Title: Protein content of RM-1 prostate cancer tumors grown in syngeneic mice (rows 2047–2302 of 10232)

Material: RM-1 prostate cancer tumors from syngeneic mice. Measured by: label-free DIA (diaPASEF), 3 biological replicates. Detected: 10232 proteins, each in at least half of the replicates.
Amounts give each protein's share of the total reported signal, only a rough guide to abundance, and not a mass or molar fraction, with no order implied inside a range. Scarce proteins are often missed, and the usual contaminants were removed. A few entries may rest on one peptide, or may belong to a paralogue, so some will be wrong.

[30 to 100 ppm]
Abca4 (Retinal-specific phospholipid-transporting ATPase ABCA4) [O35600]; Abcb8 (Mitochondrial potassium channel ATP-binding subunit) [Q9CXJ4]; Abhd16a (Phosphatidylserine lipase ABHD16A) [Q9Z1Q2]; Abr (Active breakpoint cluster region-related protein) [Q5SSL4]; Abracl (Costars family protein ABRACL) [Q4KML4]; Adam17 (Disintegrin and metalloproteinase domain-containing protein 17) [Q9Z0F8]; Add1 (Alpha-adducin) [Q9QYC0]; Ahctf1 (Protein ELYS) [Q8CJF7]; Ahsg (Alpha-2-HS-glycoprotein) [P29699]; Ap1s1 (AP-1 complex subunit sigma-1A) [P61967]; Ap3b1 (AP-3 complex subunit beta-1) [Q9Z1T1]; Ap3d1 (AP-3 complex subunit delta-1) [O54774]; Apip (Methylthioribulose-1-phosphate dehydratase) [Q9WVQ5]; Apoa4 (Apolipoprotein A-IV) [P06728]; Arhgef7 (Rho guanine nucleotide exchange factor 7) [Q9ES28]; Armc1 (Armadillo repeat-containing protein 1) [Q9D7A8]; Atp6v1f (V-type proton ATPase subunit F) [Q9D1K2]; Baiap2 (BAR/IMD domain-containing adapter protein 2) [Q8BKX1]; Bgn (Biglycan) [P28653]; Brd4 (Bromodomain-containing protein 4) [Q9ESU6]; Bub1b (Mitotic checkpoint serine/threonine-protein kinase BUB1 beta) [Q9Z1S0]; Bysl (Bystin) [O54825]; Ca3 (Carbonic anhydrase 3) [P16015]; Camp (Cathelicidin antimicrobial peptide) [P51437]; Carm1 (Histone-arginine methyltransferase CARM1) [Q9WVG6].
Ccdc159 (Coiled-coil domain-containing protein 159) [Q8C963]; Cd36 (Platelet glycoprotein 4) [Q08857]; Cd68 (Macrosialin) [P31996]; Cd82 (CD82 antigen) [P40237]; Cdh5 (Cadherin-5) [P55284]; Cdk2 (Cyclin-dependent kinase 2) [P97377]; Cers5 (Ceramide synthase 5) [Q9D6K9]; Cfdp1 (Craniofacial development protein 1) [O88271]; Clip2 (CAP-Gly domain-containing linker protein 2) [Q9Z0H8]; Cmtr1 (Cap-specific mRNA (nucleoside-2'-O-)-methyltransferase 1) [Q9DBC3]; Cnot1 (CCR4-NOT transcription complex subunit 1) [Q6ZQ08]; Col12a1 (Collagen alpha-1(XII) chain) [Q60847]; Col18a1 (Collagen alpha-1(XVIII) chain) [P39061]; Col4a2 (Collagen alpha-2(IV) chain) [P08122]; Cops8 (COP9 signalosome complex subunit 8) [Q8VBV7]; Cpq (Carboxypeptidase Q) [Q9WVJ3]; Cpsf7 (Cleavage and polyadenylation specificity factor subunit 7) [Q8BTV2]; Cpt2 (Carnitine O-palmitoyltransferase 2, mitochondrial) [P52825]; Crkl (Crk-like protein) [P47941]; Crnkl1 (Crooked neck-like protein 1) [P63154]; Crtap (Cartilage-associated protein) [Q9CYD3]; Csnk1a1 (Casein kinase I isoform alpha) [Q8BK63]; Ctcf (Transcriptional repressor CTCF) [Q61164]; Ctss (Cathepsin S) [O70370]; Cul5 (Cullin-5) [Q9D5V5].
Cuta (Protein CutA) [Q9CQ89]; Dab2 (Disabled homolog 2) [P98078]; Dbt (Lipoamide acyltransferase component of branched-chain alpha-keto acid dehydrogenase complex, mitochondrial) [P53395]; Dcaf8 (DDB1- and CUL4-associated factor 8) [Q8N7N5]; Dctn5 (Dynactin subunit 5) [Q9QZB9]; Denr (Density-regulated protein) [Q9CQJ6]; Dimt1 (Dimethyladenosine transferase) [Q9D0D4]; Dock7 (Dedicator of cytokinesis protein 7) [Q8R1A4]; Dpm3 (Dolichol-phosphate mannosyltransferase subunit 3) [Q9D1Q4]; Dync1li1 (Cytoplasmic dynein 1 light intermediate chain 1) [Q8R1Q8]; Dysf (Dysferlin) [Q9ESD7]; Eea1 (Early endosome antigen 1) [Q8BL66]; Eif2ak2 (Interferon-induced, double-stranded RNA-activated protein kinase) [Q03963]; Eif2b5 (Translation initiation factor eIF2B subunit epsilon) [Q8CHW4]; Elmo2 (Engulfment and cell motility protein 2) [Q8BHL5]; Emb (Embigin) [P21995]; Emc8 (ER membrane protein complex subunit 8) [O70378]; Endod1 (Endonuclease domain-containing 1 protein) [Q8C522]; Epb41 (Protein 4.1) [P48193]; Eps15l1 (Epidermal growth factor receptor substrate 15-like 1) [Q60902]; Erlin1 (Erlin-1) [Q91X78]; Exosc4 (Exosome complex component RRP41) [Q921I9]; Exosc9 (Exosome complex component RRP45) [Q9JHI7]; F2 (Prothrombin) [P19221]; Fabp5 (Fatty acid-binding protein 5) [Q05816].
Fam3c (Protein FAM3C) [Q91VU0]; Fbn1 (Fibrillin-1) [Q61554]; Fhod1 (FH1/FH2 domain-containing protein 1) [Q6P9Q4]; Flot2 (Flotillin-2) [Q60634]; Fmr1 (Fragile X messenger ribonucleoprotein 1) [P35922]; Fndc3a (Fibronectin type-III domain-containing protein 3A) [Q8BX90]; Frg1 (Protein FRG1) [P97376]; Fzr1 (Fizzy-related protein homolog) [Q9R1K5]; Gatd3 (Glutamine amidotransferase-like class 1 domain-containing protein 3, mitochondrial) [Q9D172]; Gbp2 (Guanylate-binding protein 2) [Q9Z0E6]; Gfus (GDP-L-fucose synthase) [P23591]; Glmp (Glycosylated lysosomal membrane protein) [Q9JHJ3]; Glyr1 (Cytokine-like nuclear factor N-PAC) [Q922P9]; Gmppb (Mannose-1-phosphate guanylyltransferase catalytic subunit beta) [Q8BTZ7]; Gnb4 (Guanine nucleotide-binding protein subunit beta-4) [P29387]; Gng10 (Guanine nucleotide-binding protein G(I)/G(S)/G(O) subunit gamma-10) [Q9CXP8]; Gnpnat1 (Glucosamine 6-phosphate N-acetyltransferase) [Q9JK38]; Gpx8 (Probable glutathione peroxidase 8) [Q9D7B7]; Gramd4 (GRAM domain-containing protein 4) [Q8CB44]; Gspt2 (Eukaryotic peptide chain release factor GTP-binding subunit ERF3B) [Q149F3]; Gtf2f2 (General transcription factor IIF subunit 2) [Q8R0A0]; Gzmc (Granzyme C) [P08882]; H2-Q8 (H-2 class I histocompatibility antigen, Q8 alpha chain) [P14430]; Hadh (Hydroxyacyl-coenzyme A dehydrogenase, mitochondrial) [Q61425]; Hcls1 (Hematopoietic lineage cell-specific protein) [P49710].
Hira (Protein HIRA) [Q61666]; Hkdc1 (Hexokinase HKDC1) [Q91W97]; Hs1bp3 (HCLS1-binding protein 3) [Q3TC93]; Hspa4l (Heat shock 70 kDa protein 4L) [P48722]; Iap (IgE-binding protein) [P03975]; Idi1 (Isopentenyl-diphosphate Delta-isomerase 1) [P58044]; Igf2bp3 (Insulin-like growth factor 2 mRNA-binding protein 3) [Q9CPN8]; Ighm (Immunoglobulin heavy constant mu) [P01872]; Ilk (Scaffold protein ILK) [O55222]; Itih2 (Inter-alpha-trypsin inhibitor heavy chain H2) [Q61703]; Itpa (Inosine triphosphate pyrophosphatase) [Q9D892]; Itsn2 (Intersectin-2) [Q9Z0R6]; Jagn1 (Protein jagunal homolog 1) [Q5XKN4]; Kdm1a (Lysine-specific histone demethylase 1A) [Q6ZQ88]; Kif3b (Kinesin-like protein KIF3B) [Q61771]; Lmf1 (Lipase maturation factor 1) [Q3U3R4]; Lpcat1 (Lysophosphatidylcholine acyltransferase 1) [Q3TFD2]; Lpcat3 (Lysophospholipid acyltransferase 5) [Q91V01]; Lyn (Tyrosine-protein kinase Lyn) [P25911]; Lypla1 (Acyl-protein thioesterase 1) [P97823]; Lypla2 (Acyl-protein thioesterase 2) [Q9WTL7]; Map2k1 (Dual specificity mitogen-activated protein kinase kinase 1) [P31938]; Map4k4 (Mitogen-activated protein kinase kinase kinase kinase 4) [P97820]; Mia3 (Transport and Golgi organization protein 1 homolog) [Q8BI84]; Mical1 ([F-actin]-monooxygenase MICAL1) [Q8VDP3].
Mix23 (Protein MIX23) [Q8R3Q6]; Mrpl13 (Large ribosomal subunit protein uL13m) [Q9D1P0]; Mrpl15 (Large ribosomal subunit protein uL15m) [Q9CPR5]; Mrpl28 (Large ribosomal subunit protein bL28m) [Q9D1B9]; Mrpl47 (Large ribosomal subunit protein uL29m) [Q8K2Y7]; Mrps25 (Small ribosomal subunit protein mS25) [Q9D125]; Mta1 (Metastasis-associated protein MTA1) [Q8K4B0]; Mtcl2 (Microtubule cross-linking factor 2) [E1U8D0]; Mvd (Diphosphomevalonate decarboxylase) [Q99JF5]; Myo18a (Unconventional myosin-XVIIIa) [Q9JMH9]; Myo1e (Unconventional myosin-Ie) [E9Q634]; Nab2 (NGFI-A-binding protein 2) [Q61127]; Nae1 (NEDD8-activating enzyme E1 regulatory subunit) [Q8VBW6]; Napg (Gamma-soluble NSF attachment protein) [Q9CWZ7]; Ndufa3 (NADH dehydrogenase [ubiquinone] 1 alpha subcomplex subunit 3) [Q9CQ91]; Ndufa6 (NADH dehydrogenase [ubiquinone] 1 alpha subcomplex subunit 6) [Q9CQZ5]; Necap2 (Adaptin ear-binding coat-associated protein 2) [Q9D1J1]; Nln (Neurolysin, mitochondrial) [Q91YP2]; Nol10 (Nucleolar protein 10) [Q5RJG1]; Nop10 (H/ACA ribonucleoprotein complex subunit 3) [Q9CQS2]; Npm3 (Nucleoplasmin-3) [Q9CPP0]; Nup133 (Nuclear pore complex protein Nup133) [Q8R0G9]; Nup214 (Nuclear pore complex protein Nup214) [Q80U93]; Nup37 (Nucleoporin Nup37) [Q9CWU9]; Nvl (Nuclear valosin-containing protein-like) [Q9DBY8].
Opa1 (Dynamin-like GTPase OPA1, mitochondrial) [P58281]; P01864 (Ig gamma-2A chain C region secreted form); Pde6b (Rod cGMP-specific 3',5'-cyclic phosphodiesterase subunit beta) [P23440]; Peak1 (Inactive tyrosine-protein kinase PEAK1) [Q69Z38]; Phc2 (Polyhomeotic-like protein 2) [Q9QWH1]; Pi4k2b (Phosphatidylinositol 4-kinase type 2-beta) [Q8CBQ5]; Pigu (GPI-anchor transamidase component PIGU) [Q8K358]; Plscr1 (Phospholipid scramblase 1) [Q9JJ00]; Pogz (Pogo transposable element with ZNF domain) [Q8BZH4]; Poldip3 (Polymerase delta-interacting protein 3) [Q8BG81]; Polr1c (DNA-directed RNA polymerases I and III subunit RPAC1) [P52432]; Polr2e (DNA-directed RNA polymerases I, II, and III subunit RPABC1) [Q80UW8]; Pon2 (Serum paraoxonase/arylesterase 2) [Q62086]; Ppat (Amidophosphoribosyltransferase) [Q8CIH9]; Ppfibp1 (Liprin-beta-1) [Q8C8U0]; Ppig (Peptidyl-prolyl cis-trans isomerase G) [A2AR02]; Ppih (Peptidyl-prolyl cis-trans isomerase H) [Q9D868]; Ppm1a (Protein phosphatase 1A) [P49443]; Ppp3r1 (Calcineurin subunit B type 1) [Q63810]; Prkcd (Protein kinase C delta type) [P28867]; Prkra (Interferon-inducible double-stranded RNA-dependent protein kinase activator A) [Q9WTX2]; Prrc2a (Protein PRRC2A) [Q7TSC1]; Prune1 (Exopolyphosphatase PRUNE1) [Q8BIW1]; Psip1 (PC4 and SFRS1-interacting protein) [Q99JF8]; Psmb5 (Proteasome subunit beta type-5) [O55234].
Psmb9 (Proteasome subunit beta type-9) [P28076]; Pspc1 (Paraspeckle component 1) [Q8R326]; Ptk2 (Focal adhesion kinase 1) [P34152]; Ptpn6 (Tyrosine-protein phosphatase non-receptor type 6) [P29351]; Pura (Transcriptional activator protein Pur-alpha) [P42669]; Pus1 (Pseudouridylate synthase 1 homolog) [Q9WU56]; Pwp2 (Periodic tryptophan protein 2 homolog) [Q8BU03]; Q3UE31 (Uncharacterized protein KIAA0930 homolog); Rab34 (Ras-related protein Rab-34) [Q64008]; Rab5b (Ras-related protein Rab-5B) [P61021]; Rab8b (Ras-related protein Rab-8B) [P61028]; Rac2 (Ras-related C3 botulinum toxin substrate 2) [Q05144]; Raver1 (Ribonucleoprotein PTB-binding 1) [Q9CW46]; Rbm10 (RNA-binding protein 10) [Q99KG3]; Rbm22 (Pre-mRNA-splicing factor RBM22) [Q8BHS3]; Rbm26 (RNA-binding protein 26) [Q6NZN0]; Rbpms (RNA-binding protein with multiple splicing) [Q9WVB0]; Rbx1 (E3 ubiquitin-protein ligase RBX1) [P62878]; Rfc4 (Replication factor C subunit 4) [Q99J62]; Rgs22 (Regulator of G-protein signaling 22) [G3UYX5]; Ripk1 (Receptor-interacting serine/threonine-protein kinase 1) [Q60855]; Romo1 (Reactive oxygen species modulator 1) [P60603]; Rrp12 (RRP12-like protein) [Q6P5B0]; S100a8 (Protein S100-A8) [P27005]; Sap18 (Histone deacetylase complex subunit SAP18) [O55128].
Sco2 (Protein SCO2 homolog, mitochondrial) [Q8VCL2]; Scrib (Protein scribble homolog) [Q80U72]; Sel1l (Protein sel-1 homolog 1) [Q9Z2G6]; Septin8 (Septin-8) [Q8CHH9]; Serpinf2 (Alpha-2-antiplasmin) [Q61247]; Sin3a (Paired amphipathic helix protein Sin3a) [Q60520]; Slc33a1 (Acetyl-coenzyme A transporter 1) [Q99J27]; Slfn8 (Schlafen family member 8) [B1ARD8]; Slfn9 (Schlafen family member 9) [B1ARD6]; Smad1 (Mothers against decapentaplegic homolog 1) [P70340]; Smarca2 (SWI/SNF-related matrix-associated actin-dependent regulator of chromatin subfamily A member 2) [Q6DIC0]; Smarcc2 (SWI/SNF complex subunit SMARCC2) [Q6PDG5]; Smarce1 (SWI/SNF-related matrix-associated actin-dependent regulator of chromatin subfamily E member 1) [O54941]; Sptlc1 (Serine palmitoyltransferase 1) [O35704]; Srrm2 (Serine/arginine repetitive matrix protein 2) [Q8BTI8]; Stag1 (Cohesin subunit SA-1) [Q9D3E6]; Stat6 (Signal transducer and transcription activator 6) [P52633]; Strn (Striatin) [O55106]; Swap70 (Switch-associated protein 70) [Q6A028]; Syne2 (Nesprin-2) [Q6ZWQ0]; Syne3 (Nesprin-3) [Q4FZC9]; Sypl1 (Synaptophysin-like protein 1) [O09117]; Tax1bp3 (Tax1-binding protein 3) [Q9DBG9]; Tbl1x (F-box-like/WD repeat-containing protein TBL1X) [Q9QXE7]; Tbrg4 (FAST kinase domain-containing protein 4) [Q91YM4].
Tex10 (Testis-expressed protein 10) [Q3URQ0]; Tex264 (Testis-expressed protein 264 homolog) [E9Q137]; Thbs1 (Thrombospondin-1) [P35441]; Thumpd1 (THUMP domain-containing protein 1) [Q99J36]; Timm23 (Mitochondrial import inner membrane translocase subunit Tim23) [Q9WTQ8]; Tinagl1 (Tubulointerstitial nephritis antigen-like) [Q99JR5]; Tiprl (TIP41-like protein) [Q8BH58]; Tmem167a (Protein kish-A) [Q9CR64]; Tmem87a (Transmembrane protein 87A) [Q8BXN9]; Tmx2 (Thioredoxin-related transmembrane protein 2) [Q9D710]; Tnpo3 (Transportin-3) [Q6P2B1]; Tomm22 (Mitochondrial import receptor subunit TOM22 homolog) [Q9CPQ3]; Troap (Tastin) [B7ZNG4]; Ttc1 (Tetratricopeptide repeat protein 1) [Q91Z38]; Ttr (Transthyretin) [P07309]; Tubb1 (Tubulin beta-1 chain) [A2AQ07]; Uba6 (Ubiquitin-like modifier-activating enzyme 6) [Q8C7R4]; Ube2e3 (Ubiquitin-conjugating enzyme E2 E3) [P52483]; Ube3a (Ubiquitin-protein ligase E3A) [O08759]; Ubfd1 (Ubiquitin domain-containing protein UBFD1) [Q78JW9]; Ubtf (Nucleolar transcription factor 1) [P25976]; Ubxn7 (UBX domain-containing protein 7) [Q6P5G6]; Ufc1 (Ubiquitin-fold modifier-conjugating enzyme 1) [Q9CR09]; Ugp2 (UTP--glucose-1-phosphate uridylyltransferase) [Q91ZJ5]; Usp39 (Ubiquitin carboxyl-terminal hydrolase 39) [Q3TIX9].
Vmp1 (Vacuole membrane protein 1) [Q99KU0]; Wbp11 (WW domain-binding protein 11) [Q923D5]; Wdr46 (WD repeat-containing protein 46) [Q9Z0H1]; Zbp1 (Z-DNA-binding protein 1) [Q9QY24]; Zc3h15 (Zinc finger CCCH domain-containing protein 15) [Q3TIV5]; Zfr (Zinc finger RNA-binding protein) [O88532].